== Sus scrofa HADHA Trifunctional enzyme subunit alpha, mitochondrial ==

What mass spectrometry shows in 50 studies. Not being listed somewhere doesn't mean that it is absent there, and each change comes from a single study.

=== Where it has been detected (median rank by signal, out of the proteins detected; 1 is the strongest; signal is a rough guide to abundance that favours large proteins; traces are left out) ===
left ventricle [#11 of 5000 (1 study)]
right ventricle [#15 of 5000 (1 study)]
left atrium [#20 of 5200 (1 study)]
right atrium [#24 of 5200 (1 study)]
anterior pituitary cells [#33 of 6400 (1 study)]
heart [#21 of 1400 (1 study)]
bladder urothelium [#15 of 490 (1 study)]
granulosa cells [#44 of 3700 (2 studies, 38 to 50)]
kidney [#45 of 3300 (1 study)]
heart [#56 of 1700 (3 studies, 38 to 110)]
heart left ventricle [#79 of 2400 (2 studies, 44 to 110)]
skeletal muscle (thigh) [#76 of 1700 (1 study)]
skeletal muscle (upper arm) [#78 of 1600 (1 study)]
vocal fold [#78 of 1600 (1 study)]
liver [#160 of 3700 (2 studies, 120 to 190)]
jejunum [#100 of 1300 (1 study)]
longissimus dorsi muscle [#220 of 5100 (1 study)]
duodenum [#190 of 3500 (1 study)]
skeletal muscle [#130 of 1800 (4 studies, 100 to 180)]
liver [#140 of 1500 (1 study)]
caudate nucleus [#250 of 5100 (1 study)]
distal colon [#200 of 3200 (1 study)]
jejunum [#230 of 3500 (1 study)]
proximal colon [#230 of 3500 (1 study)]
biceps femoris muscle [#130 of 910 (1 study)]
sperm [#180 of 1700 (1 study)]
adenohypophysis [#220 of 2600 (1 study)]
stomach fundus [#210 of 2400 (1 study)]
triceps brachii muscle [#140 of 950 (1 study)]
sperm [#190 of 1800 (1 study)]
Sertoli cells [#36 of 59 (1 study)]
cerebral cortex [#320 of 4600 (1 study)]
ileum [#270 of 3300 (1 study)]
pancreatic ductal organoids [#440 of 8300 (1 study)]
cecum [#300 of 3500 (1 study)]
WSL-R cells [#110 of 390 (1 study)]
pancreas [#430 of 6500 (2 studies, 240 to 620)]
IPEC-J2 cells (Sus scrofa with Salmonella enterica) [#250 of 2100 (1 study)]
glomerulus [#220 of 1400 (1 study)]
jejunum (Sus scrofa domesticus with Porcine epidemic diarrhea virus) [#210 of 1300 (1 study)]
lung lower lobe [#340 of 3200 (1 study)]
small intestine submucosa [#220 of 1300 (1 study)]
peripheral blood mononuclear cells [#330 of 2800 (1 study)]
airway leukocytes [#310 of 2400 (1 study)]
lung upper lobe [#340 of 2900 (1 study)]
monocyte-derived macrophages [#86 of 170 (1 study)]
IPEC-J2 cells [#300 of 2000 (1 study)]
lung [#460 of 4200 (2 studies, 390 to 540)]
stomach pylorus [#400 of 3000 (1 study)]
monocyte-derived macrophages (Sus scrofa with Suid alphaherpesvirus 1) [#110 of 200 (1 study)]
monocyte-derived macrophages (Sus scrofa with African swine fever virus) [#160 of 420 (2 studies, 110 to 220)]
breast [#430 of 2200 (1 study)]
lung [#630 of 4600 (1 study)]
endometrium [#780 of 5100 (1 study)]
muscle satellite cells [#580 of 2700 (1 study)]
artery [#570 of 2100 (1 study)]
fermented sausage (Sus scrofa with Lactococcus lactis) [#590 of 1900 (1 study)]
WSL cells [#810 of 3300 (2 studies, 620 to 1000)]
retina [#380 of 630 (2 studies, 350 to 410)]

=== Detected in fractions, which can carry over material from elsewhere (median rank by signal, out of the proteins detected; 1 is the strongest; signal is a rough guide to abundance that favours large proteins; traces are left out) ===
liver, microsomes [#47 of 1600 (1 study)]
liver, microsomes [#100 of 1000 (2 studies, 49 to 160)]
gastric parietal cells, stimulation-associated vesicles [#260 of 2400 (1 study)]
stomach, extracellular matrix [#160 of 560 (1 study)]
gastric parietal cells, tubulovesicles [#350 of 2400 (1 study)]
artery, decellularized extracellular matrix [#580 of 2400 (1 study)]

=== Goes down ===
jejunum of 7-day-old piglets; PEDV infection vs uninfected control: 2.1-fold (n=7)
longissimus dorsi muscle of small-body Lijiang pigs; 6 months vs 0 months old, small-body Lijiang pigs: 1.8-fold (n=3)
skeletal muscle of domestic pigs; DMD exon 52 deletion vs wild type, younger than 1 week: 2.7-fold (n=4)
skeletal muscle (tibialis cranialis) of 3.5-month-old pigs; Duchenne muscular dystrophy model (DMD exon 52 deletion) vs wild type: 2.6-fold (n=3)

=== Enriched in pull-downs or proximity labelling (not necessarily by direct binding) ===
GFP-trap pull-downs from wild boar lung WSL cells stably expressing GFP or CP204L-GFP; CP204L-GFP pull-down vs GFP alone, both mock-infected: 7.5-fold (n=3)
GFP-trap pull-downs from wild boar lung WSL cells stably expressing GFP or CP204L-GFP; CP204L-GFP pull-down vs GFP alone, both infected with ASFV: 5.2-fold (n=4)
anti-GFP pull-downs from porcine WSL lung-derived cells expressing VPS39-GFP vs anti-GFP pull-downs from porcine WSL lung-derived cells expressing GFP; VPS39-GFP pull-down vs GFP alone, uninfected: 10-fold (n=3)
anti-GFP pull-downs from porcine WSL lung-derived cells expressing VPS39-GFP vs anti-GFP pull-downs from porcine WSL lung-derived cells expressing GFP; VPS39-GFP pull-down vs GFP alone, ASFV-infected: 5.4-fold (n=4)